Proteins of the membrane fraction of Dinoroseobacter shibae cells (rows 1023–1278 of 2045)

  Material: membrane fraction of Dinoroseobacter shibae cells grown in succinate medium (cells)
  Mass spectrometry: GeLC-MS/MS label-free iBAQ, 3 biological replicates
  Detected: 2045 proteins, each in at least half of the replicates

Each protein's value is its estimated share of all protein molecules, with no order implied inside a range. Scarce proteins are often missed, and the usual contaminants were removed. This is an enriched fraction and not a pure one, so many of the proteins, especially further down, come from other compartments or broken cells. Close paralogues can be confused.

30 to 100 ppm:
Shikimate dehydrogenase (NADP(+)) (aroE); Cysteine--tRNA ligase (cysS); GTPase Der (der); glutamate synthase, small subunit[Dinoroseobacter shibae DFL-12 DSM 16493] (Dshi_0001); putative transcriptional regulator[Dinoroseobacter shibae DFL-12 DSM 16493] (Dshi_0020); three-deoxy-D-manno-octulosonic-acid transferase[Dinoroseobacter shibae DFL-12 DSM 16493] (Dshi_0032); STAS/SEC14 domain-containing protein (Dshi_0045); Uncharacterized protein (Dshi_0051); glutathione S-transferase like protein[Dinoroseobacter shibae DFL-12 DSM 16493] (Dshi_0054); peptidase U62 modulator of DNA gyrase[Dinoroseobacter shibae DFL-12 DSM 16493] (Dshi_0064); enoyl-CoA hydratase/isomerase[Dinoroseobacter shibae DFL-12 DSM 16493] (Dshi_0067); acetyl-CoA acetyltransferase[Dinoroseobacter shibae DFL-12 DSM 16493] (Dshi_0074); OmpA/MotB domain protein[Dinoroseobacter shibae DFL-12 DSM 16493] (Dshi_0122); NADPH:2,4-dienoyl-CoA reductase[Dinoroseobacter shibae DFL-12 DSM 16493] (Dshi_0125); toluene tolerance family protein[Dinoroseobacter shibae DFL-12 DSM 16493] (Dshi_0141); putative lytic transglycosylase catalytic[Dinoroseobacter shibae DFL-12 DSM 16493] (Dshi_0150); chromosome segregation protein SMC[Dinoroseobacter shibae DFL-12 DSM 16493] (Dshi_0163); precorrin-8X methylmutase[Dinoroseobacter shibae DFL-12 DSM 16493] (Dshi_0172); precorrin-2 C20-methyltransferase[Dinoroseobacter shibae DFL-12 DSM 16493] (Dshi_0174); protein of unknown function DUF88[Dinoroseobacter shibae DFL-12 DSM 16493] (Dshi_0191); two component transcriptional regulator[Dinoroseobacter shibae DFL-12 DSM 16493] (Dshi_0212); putative ATP--cobalamin adenosyltransferase[Dinoroseobacter shibae DFL-12 DSM 16493] (Dshi_0218); DNA topoisomerase IV, A subunit[Dinoroseobacter shibae DFL-12 DSM 16493] (Dshi_0221); YtoQ family protein (Dshi_0238); putative Acyl-CoA synthetases[Dinoroseobacter shibae DFL-12 DSM 16493] (Dshi_0253); transcriptional regulator[Dinoroseobacter shibae DFL-12 DSM 16493] (Dshi_0311).
ATP12 chaperone protein[Dinoroseobacter shibae DFL-12 DSM 16493] (Dshi_0317); MOSC domain protein[Dinoroseobacter shibae DFL-12 DSM 16493] (Dshi_0327); integral membrane sensor signal transduction[Dinoroseobacter shibae DFL-12 DSM 16493] (Dshi_0334); aminoglycoside phosphotransferase[Dinoroseobacter shibae DFL-12 DSM 16493] (Dshi_0343); signal recognition particle protein[Dinoroseobacter shibae DFL-12 DSM 16493] (Dshi_0353); transcriptional regulator[Dinoroseobacter shibae DFL-12 DSM 16493] (Dshi_0355); amine oxidase[Dinoroseobacter shibae DFL-12 DSM 16493] (Dshi_0367); DUF3833 domain-containing protein (Dshi_0370); integral membrane sensor signal transduction[Dinoroseobacter shibae DFL-12 DSM 16493] (Dshi_0448); sensor histidine kinase[Dinoroseobacter shibae DFL-12 DSM 16493] (Dshi_0467); Uncharacterized protein (Dshi_0469); ABC-type sugar / sn-glycerol 3-phosphate[Dinoroseobacter shibae DFL-12 DSM 16493] (Dshi_0547); hemin-binding periplasmic protein hmuT[Dinoroseobacter shibae DFL-12 DSM 16493] (Dshi_0573); hemin transport protein hmuS[Dinoroseobacter shibae DFL-12 DSM 16493] (Dshi_0574); capsule polysaccharide export[Dinoroseobacter shibae DFL-12 DSM 16493] (Dshi_0585); putative transcriptional regulator[Dinoroseobacter shibae DFL-12 DSM 16493] (Dshi_0587); division-specific transpeptidase[Dinoroseobacter shibae DFL-12 DSM 16493] (Dshi_0592); periplasmic substrate-binding protein[Dinoroseobacter shibae DFL-12 DSM 16493] (Dshi_0629); Glycosyl transferase (Dshi_0634); putative sulfate permease with cyclic[Dinoroseobacter shibae DFL-12 DSM 16493] (Dshi_0635); NUDIX hydrolase[Dinoroseobacter shibae DFL-12 DSM 16493] (Dshi_0651); Glycosyl transferase family 2 (Dshi_0703); methylmalonyl-CoA mutase, large subunit[Dinoroseobacter shibae DFL-12 DSM 16493] (Dshi_0726); polyphosphate kinase[Dinoroseobacter shibae DFL-12 DSM 16493] (Dshi_0740); helicase domain protein[Dinoroseobacter shibae DFL-12 DSM 16493] (Dshi_0783); glucose-methanol-choline oxidoreductase[Dinoroseobacter shibae DFL-12 DSM 16493] (Dshi_0804).
Lipoprotein (Dshi_0819); histidine kinase[Dinoroseobacter shibae DFL-12 DSM 16493] (Dshi_0824); 3-hydroxyacyl-CoA dehydrogenase NAD-binding[Dinoroseobacter shibae DFL-12 DSM 16493] (Dshi_0835); Uncharacterized protein (Dshi_0841); thioesterase superfamily protein[Dinoroseobacter shibae DFL-12 DSM 16493] (Dshi_0844); VWFA domain-containing protein (Dshi_0900); Uncharacterized protein (Dshi_0941); tryptophan synthase, alpha subunit[Dinoroseobacter shibae DFL-12 DSM 16493] (Dshi_0952); DUF2948 family protein (Dshi_0978); UPF0262 protein Dshi_0980 (Dshi_0980); CBS domain containing protein[Dinoroseobacter shibae DFL-12 DSM 16493] (Dshi_1014); TonB-dependent heme/hemoglobin receptor family[Dinoroseobacter shibae DFL-12 DSM 16493] (Dshi_1017); tRNA (guanine-N(7)-)-methyltransferase[Dinoroseobacter shibae DFL-12 DSM 16493] (Dshi_1021); Lipopolysaccharide assembly protein A domain-containing protein (Dshi_1028); phosphoribosylanthranilate isomerase[Dinoroseobacter shibae DFL-12 DSM 16493] (Dshi_1029); Uncharacterized protein (Dshi_1033); transcriptional regulator[Dinoroseobacter shibae DFL-12 DSM 16493] (Dshi_1034); tripartite ATP-independent periplasmic[Dinoroseobacter shibae DFL-12 DSM 16493] (Dshi_1036); enoyl-CoA hydratase/isomerase[Dinoroseobacter shibae DFL-12 DSM 16493] (Dshi_1048); protein of unknown function DUF1476[Dinoroseobacter shibae DFL-12 DSM 16493] (Dshi_1075); phosphoribosylformylglycinamidine synthase I[Dinoroseobacter shibae DFL-12 DSM 16493] (Dshi_1079); TRAP transporter solute receptor[Dinoroseobacter shibae DFL-12 DSM 16493] (Dshi_1087); TRAP dicarboxylate transporter[Dinoroseobacter shibae DFL-12 DSM 16493] (Dshi_1091); Tol-Pal system YbgF[Dinoroseobacter shibae DFL-12 DSM 16493] (Dshi_1113); type II secretion system protein E[Dinoroseobacter shibae DFL-12 DSM 16493] (Dshi_1126); DNA topoisomerase I[Dinoroseobacter shibae DFL-12 DSM 16493] (Dshi_1137).
N-acetylmuramoyl-L-alanine amidase[Dinoroseobacter shibae DFL-12 DSM 16493] (Dshi_1169); alkyl hydroperoxide reductase/ Thiol specific[Dinoroseobacter shibae DFL-12 DSM 16493] (Dshi_1178); peptidase M20[Dinoroseobacter shibae DFL-12 DSM 16493] (Dshi_1181); organic solvent tolerance protein[Dinoroseobacter shibae DFL-12 DSM 16493] (Dshi_1188); 2-dehydropantoate 2-reductase[Dinoroseobacter shibae DFL-12 DSM 16493] (Dshi_1216); respiratory-chain NADH dehydrogenase domain 51[Dinoroseobacter shibae DFL-12 DSM 16493] (Dshi_1281); amidohydrolase[Dinoroseobacter shibae DFL-12 DSM 16493] (Dshi_1288); pyridoxamine 5-phosphate oxidase-related[Dinoroseobacter shibae DFL-12 DSM 16493] (Dshi_1292); HAD-superfamily hydrolase[Dinoroseobacter shibae DFL-12 DSM 16493] (Dshi_1295); carbamoyl-phosphate synthase L chain[Dinoroseobacter shibae DFL-12 DSM 16493] (Dshi_1301); proton-translocating NADH-quinone[Dinoroseobacter shibae DFL-12 DSM 16493] (Dshi_1327); DEAD/DEAH box helicase domain protein[Dinoroseobacter shibae DFL-12 DSM 16493] (Dshi_1333); Na+/solute symporter[Dinoroseobacter shibae DFL-12 DSM 16493] (Dshi_1340); ABC transporter related[Dinoroseobacter shibae DFL-12 DSM 16493] (Dshi_1341); extracellular solute-binding protein family 1[Dinoroseobacter shibae DFL-12 DSM 16493] (Dshi_1353); transcriptional regulator[Dinoroseobacter shibae DFL-12 DSM 16493] (Dshi_1365); quinone dependent NADH dehydrogenase[Dinoroseobacter shibae DFL-12 DSM 16493] (Dshi_1379); permease protein of ABC transporter[Dinoroseobacter shibae DFL-12 DSM 16493] (Dshi_1384); Uncharacterized protein (Dshi_1386); NnrS family protein[Dinoroseobacter shibae DFL-12 DSM 16493] (Dshi_1450); phospholipid/glycerol acyltransferase[Dinoroseobacter shibae DFL-12 DSM 16493] (Dshi_1473); exopolysaccharide synthesis ExoD[Dinoroseobacter shibae DFL-12 DSM 16493] (Dshi_1479); binding-protein-dependent transport systems[Dinoroseobacter shibae DFL-12 DSM 16493] (Dshi_1488); Uncharacterized protein (Dshi_1519); phosphate transport system protein[Dinoroseobacter shibae DFL-12 DSM 16493] (Dshi_1537); transcription repair coupling factor[Dinoroseobacter shibae DFL-12 DSM 16493] (Dshi_1561).
Lipoprotein (Dshi_1570); putative polyphosphate kinase 2[Dinoroseobacter shibae DFL-12 DSM 16493] (Dshi_1595); ATP-dependent transporter[Dinoroseobacter shibae DFL-12 DSM 16493] (Dshi_1627); maltose/maltodextrin import ATP-binding protein[Dinoroseobacter shibae DFL-12 DSM 16493] (Dshi_1648); putative bacterial solute-binding protein 1[Dinoroseobacter shibae DFL-12 DSM 16493] (Dshi_1652); putative dehypteroate synthase[Dinoroseobacter shibae DFL-12 DSM 16493] (Dshi_1677); 2Fe-2S ferredoxin-type domain-containing protein (Dshi_1680); glucose-6-phosphate 1-dehydrogenase[Dinoroseobacter shibae DFL-12 DSM 16493] (Dshi_1684); major facilitator superfamiy transporter[Dinoroseobacter shibae DFL-12 DSM 16493] (Dshi_1694); putative monothiol glutaredoxin[Dinoroseobacter shibae DFL-12 DSM 16493] (Dshi_1710); beta-hexosamidase[Dinoroseobacter shibae DFL-12 DSM 16493] (Dshi_1726); putative deoxyguanosinetriphosphate[Dinoroseobacter shibae DFL-12 DSM 16493] (Dshi_1729); N-acetyl-gamma-glutamyl-phosphate reductase[Dinoroseobacter shibae DFL-12 DSM 16493] (Dshi_1759); putative transcriptional regulator[Dinoroseobacter shibae DFL-12 DSM 16493] (Dshi_1815); Glucosyl-3-phosphoglycerate synthase (Dshi_1821); putative sucrose phosphorylase[Dinoroseobacter shibae DFL-12 DSM 16493] (Dshi_1824); Serine aminopeptidase S33 domain-containing protein (Dshi_1840); putative thioredoxin[Dinoroseobacter shibae DFL-12 DSM 16493] (Dshi_1852); phosphoribosylglycinamide formyltransferase[Dinoroseobacter shibae DFL-12 DSM 16493] (Dshi_1888); putative response regulator receiver protein[Dinoroseobacter shibae DFL-12 DSM 16493] (Dshi_1894); putative thioredoxin reductase trxB with an[Dinoroseobacter shibae DFL-12 DSM 16493] (Dshi_1935); putative basic membrane protein[Dinoroseobacter shibae DFL-12 DSM 16493] (Dshi_1948); Uncharacterized protein (Dshi_1957); Uncharacterized protein (Dshi_1975); putative ABC transporter inner membrane[Dinoroseobacter shibae DFL-12 DSM 16493] (Dshi_2012); histidinol dehydrogenase[Dinoroseobacter shibae DFL-12 DSM 16493] (Dshi_2034).
putative altronate hydrolase[Dinoroseobacter shibae DFL-12 DSM 16493] (Dshi_2038); ABC transporter ATP-binding protein[Dinoroseobacter shibae DFL-12 DSM 16493] (Dshi_2049); threonine aldolase[Dinoroseobacter shibae DFL-12 DSM 16493] (Dshi_2144); Uncharacterized protein (Dshi_2146); anhydro-N-acetylmuramic acid kinase[Dinoroseobacter shibae DFL-12 DSM 16493] (Dshi_2150); putative peptidyl-prolyl cis-trans isomerase[Dinoroseobacter shibae DFL-12 DSM 16493] (Dshi_2154); Septum formation initiator (Dshi_2157); 2,3-cyclic-nucleotide 2-phosphodiesterase[Dinoroseobacter shibae DFL-12 DSM 16493] (Dshi_2189); putative UspA domain protein[Dinoroseobacter shibae DFL-12 DSM 16493] (Dshi_2213); putative polyhydroxyalkonate synthesis[Dinoroseobacter shibae DFL-12 DSM 16493] (Dshi_2230); putative sarcosine oxidase[Dinoroseobacter shibae DFL-12 DSM 16493] (Dshi_2263); signal transduction histidine kinase[Dinoroseobacter shibae DFL-12 DSM 16493] (Dshi_2280); Stringent starvation protein B (Dshi_2333); fumarate hydratase class II[Dinoroseobacter shibae DFL-12 DSM 16493] (Dshi_2334); TRAP transporter small permease protein (Dshi_2342); transcriptional regulator, LysR family[Dinoroseobacter shibae DFL-12 DSM 16493] (Dshi_2347); pyruvate, phosphate dikinase[Dinoroseobacter shibae DFL-12 DSM 16493] (Dshi_2401); putative chloride channel protein[Dinoroseobacter shibae DFL-12 DSM 16493] (Dshi_2412); Glycoside hydrolase family 25 (Dshi_2452); Uncharacterized protein (Dshi_2458); Cell division protein FtsL (Dshi_2473); Iron-sulfur cluster carrier protein (Dshi_2476); integral membrane sensor signal transduction[Dinoroseobacter shibae DFL-12 DSM 16493] (Dshi_2498); putative bifunctional enzyme[Dinoroseobacter shibae DFL-12 DSM 16493] (Dshi_2566); putative esterase/lipase[Dinoroseobacter shibae DFL-12 DSM 16493] (Dshi_2588); oligoendopeptidase[Dinoroseobacter shibae DFL-12 DSM 16493] (Dshi_2603).
CysZ-like protein (Dshi_2628); Uncharacterized protein (Dshi_2647); thioredoxin reductase[Dinoroseobacter shibae DFL-12 DSM 16493] (Dshi_2654); putative carbon monoxide dehydrogenase[Dinoroseobacter shibae DFL-12 DSM 16493] (Dshi_2658); putative carbon monoxide dehydrogenase[Dinoroseobacter shibae DFL-12 DSM 16493] (Dshi_2661); putative cytochrome c family protein[Dinoroseobacter shibae DFL-12 DSM 16493] (Dshi_2694); exodeoxyribonuclease 7 large subunit[Dinoroseobacter shibae DFL-12 DSM 16493] (Dshi_2727); guanine deaminase[Dinoroseobacter shibae DFL-12 DSM 16493] (Dshi_2771); sulfide dehydrogenase [flavocytochrome c][Dinoroseobacter shibae DFL-12 DSM 16493] (Dshi_2799); Heme-binding protein (Dshi_2811); transcriptional regulator[Dinoroseobacter shibae DFL-12 DSM 16493] (Dshi_2812); guanylate cyclase (Dshi_2814); Heme NO-binding domain-containing protein (Dshi_2815); [Protein-PII] uridylyltransferase[Dinoroseobacter shibae DFL-12 DSM 16493] (Dshi_2833); putative lipoprotein[Dinoroseobacter shibae DFL-12 DSM 16493] (Dshi_2842); Transmembrane protein (Dshi_2848); putative glycerol-3-phosphate acyltransferase[Dinoroseobacter shibae DFL-12 DSM 16493] (Dshi_2854); Polysaccharide pyruvyl transferase domain-containing protein (Dshi_2864); putative small heat shock (HSP20) protein[Dinoroseobacter shibae DFL-12 DSM 16493] (Dshi_2892); Signal transduction histidine kinase 5TM receptor LytS transmembrane region domain-containing protein (Dshi_2923); putative basic membrane protein[Dinoroseobacter shibae DFL-12 DSM 16493] (Dshi_2964); PAS domain-containing protein (Dshi_2972); Phosphoglycerate mutase (Dshi_2980); HTH-type transcriptional regulator[Dinoroseobacter shibae DFL-12 DSM 16493] (Dshi_2985); ABC transporter related[Dinoroseobacter shibae DFL-12 DSM 16493] (Dshi_3011); ribosomal RNA small subunit methyltransferase B[Dinoroseobacter shibae DFL-12 DSM 16493] (Dshi_3033).
octaprenyl-diphosphate synthase[Dinoroseobacter shibae DFL-12 DSM 16493] (Dshi_3072); efflux transporter[Dinoroseobacter shibae DFL-12 DSM 16493] (Dshi_3081); sugar ABC transporter[Dinoroseobacter shibae DFL-12 DSM 16493] (Dshi_3129); transcriptional regulator[Dinoroseobacter shibae DFL-12 DSM 16493] (Dshi_3151); transcriptional regulator[Dinoroseobacter shibae DFL-12 DSM 16493] (Dshi_3189); cas3: CRISPR-associated helicase Cas3[Dinoroseobacter shibae DFL-12 DSM 16493] (Dshi_3214); diaminopimelate epimerase[Dinoroseobacter shibae DFL-12 DSM 16493] (Dshi_3228); flagellar biosynthesis protein FlhA[Dinoroseobacter shibae DFL-12 DSM 16493] (Dshi_3258); putative coenzyme F420 hydrogenase[Dinoroseobacter shibae DFL-12 DSM 16493] (Dshi_3268); Iron-sulfur cluster carrier protein (Dshi_3271); AMP nucleosidase[Dinoroseobacter shibae DFL-12 DSM 16493] (Dshi_3289); transcriptional regulator[Dinoroseobacter shibae DFL-12 DSM 16493] (Dshi_3300); putative membrane protein[Dinoroseobacter shibae DFL-12 DSM 16493] (Dshi_3303); glutathione S-transferase[Dinoroseobacter shibae DFL-12 DSM 16493] (Dshi_3308); CreA family protein[Dinoroseobacter shibae DFL-12 DSM 16493] (Dshi_3321); ATP-dependent DNA helicase RecQ[Dinoroseobacter shibae DFL-12 DSM 16493] (Dshi_3334); Probable queuosine precursor transporter (Dshi_3340); aminoglycoside phosphotransferase[Dinoroseobacter shibae DFL-12 DSM 16493] (Dshi_3344); selenide, water dikinase[Dinoroseobacter shibae DFL-12 DSM 16493] (Dshi_3350); predicted permease FtsX[Dinoroseobacter shibae DFL-12 DSM 16493] (Dshi_3353); rhodanese-related sulfurtransferase[Dinoroseobacter shibae DFL-12 DSM 16493] (Dshi_3372); flagellar hook-associated protein FlgL[Dinoroseobacter shibae DFL-12 DSM 16493] (Dshi_3377); flagellar hook-associated protein FlgK[Dinoroseobacter shibae DFL-12 DSM 16493] (Dshi_3378); Type II secretory pathway[Dinoroseobacter shibae DFL-12 DSM 16493] (Dshi_3387); Transmembrane anti-sigma factor (Dshi_3422); RNA polymerase sigma factor[Dinoroseobacter shibae DFL-12 DSM 16493] (Dshi_3423).
double-strand break repair helicase AddB[Dinoroseobacter shibae DFL-12 DSM 16493] (Dshi_3437); oxygen-independent coproporphyrinogen III[Dinoroseobacter shibae DFL-12 DSM 16493] (Dshi_3460); endoribonuclease L-PSP[Dinoroseobacter shibae DFL-12 DSM 16493] (Dshi_3461); ATPase[Dinoroseobacter shibae DFL-12 DSM 16493] (Dshi_3490); ATPase[Dinoroseobacter shibae DFL-12 DSM 16493] (Dshi_3491); SAM-dependent methyltransferase[Dinoroseobacter shibae DFL-12 DSM 16493] (Dshi_3499); spheroidene monooxygenase[Dinoroseobacter shibae DFL-12 DSM 16493] (Dshi_3501); magnesium-protoporphyrin O-methyltransferase[Dinoroseobacter shibae DFL-12 DSM 16493] (Dshi_3538); 5-aminolevulinate synthase[Dinoroseobacter shibae DFL-12 DSM 16493] (Dshi_3546); Uncharacterized protein (Dshi_3558); DNA polymerase III subunit epsilon[Dinoroseobacter shibae DFL-12 DSM 16493] (Dshi_3559); Uncharacterized protein (Dshi_3568); putative lipoprotein[Dinoroseobacter shibae DFL-12 DSM 16493] (Dshi_3599); Secreted protein (Dshi_3628); lytic transglycosylase catalytic[Dinoroseobacter shibae DFL-12 DSM 16493] (Dshi_3643); DNA-directed DNA polymerase[Dinoroseobacter shibae DFL-12 DSM 16493] (Dshi_3653); Reverse transcriptase domain-containing protein (Dshi_3654); ATPase[Dinoroseobacter shibae DFL-12 DSM 16493] (Dshi_3686); transcriptional regulator[Dinoroseobacter shibae DFL-12 DSM 16493] (Dshi_3718); replication protein B[Dinoroseobacter shibae DFL-12 DSM 16493] (Dshi_3744); protein of unknown function DUF1403[Dinoroseobacter shibae DFL-12 DSM 16493] (Dshi_3752); cytochrome c family protein[Dinoroseobacter shibae DFL-12 DSM 16493] (Dshi_3782); phenylacetate-CoA oxygenase[Dinoroseobacter shibae DFL-12 DSM 16493] (Dshi_3820); paaK phenylacetate-CoA ligase PaaK[Dinoroseobacter shibae DFL-12 DSM 16493] (Dshi_3824); glycerol-3-phosphate dehydrogenase (NAD(P)(+))[Dinoroseobacter shibae DFL-12 DSM 16493] (Dshi_3830); partitioning protein ParB[Dinoroseobacter shibae DFL-12 DSM 16493] (Dshi_3856).
SSS sodium solute transporter superfamily[Dinoroseobacter shibae DFL-12 DSM 16493] (Dshi_3904); Host attachment protein (Dshi_3917); CagE TrbE VirB component of type IV transporter[Dinoroseobacter shibae DFL-12 DSM 16493] (Dshi_3976); filamentation induced by cAMP protein Fic[Dinoroseobacter shibae DFL-12 DSM 16493] (Dshi_4020); replication protein B[Dinoroseobacter shibae DFL-12 DSM 16493] (Dshi_4103); polysaccharide biosynthesis protein[Dinoroseobacter shibae DFL-12 DSM 16493] (Dshi_4129); sulfotransferase[Dinoroseobacter shibae DFL-12 DSM 16493] (Dshi_4140); mannose-1-phosphate[Dinoroseobacter shibae DFL-12 DSM 16493] (Dshi_4146); MltA-interacting MipA family protein[Dinoroseobacter shibae DFL-12 DSM 16493] (Dshi_4161); glycerophosphoryl diester phosphodiesterase,[Dinoroseobacter shibae DFL-12 DSM 16493] (Dshi_4209); Ribosome-recycling factor (frr); Histidinol-phosphate aminotransferase (hisC); tRNA-specific 2-thiouridylase MnmA (mnmA); UDP-N-acetylenolpyruvoylglucosamine reductase (murB); Probable nicotinate-nucleotide adenylyltransferase (nadD); Peptidyl-tRNA hydrolase (pth); Ribosomal RNA small subunit methyltransferase H (rsmH); Holliday junction branch migration complex subunit RuvA (ruvA); Sugar fermentation stimulation protein homolog (sfsA); Trigger factor (tig); Urease subunit alpha (ureC); Urease accessory protein UreD (ureD).